# Drosophila melanogaster Picot – Putative inorganic phosphate cotransporter

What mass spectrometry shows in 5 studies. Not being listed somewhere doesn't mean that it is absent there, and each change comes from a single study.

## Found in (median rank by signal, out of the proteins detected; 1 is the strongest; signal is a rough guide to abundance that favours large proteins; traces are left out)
- head — no. 2300 of 5800 (2 studies, 1500 to 3100)
- prepupa — no. 3900 of 6900 (1 study)

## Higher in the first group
- POLγ exonuclease-deficient mtDNA mutator vs tamas wild-type control — fat body of third instar Drosophila melanogaster larvae — 8.3x (n=4)

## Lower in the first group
- P. entomophila infection (6 h) vs uninfected — dissected guts of adult male Drosophila melanogaster — 1.9x (n=5)
- P. entomophila infection (16 h) vs uninfected — dissected guts of adult male Drosophila melanogaster — 2.9x (n=5)
- P. entomophila infection (16 h) vs uninfected — dissected guts of adult female Drosophila melanogaster — 4.3x (n=5)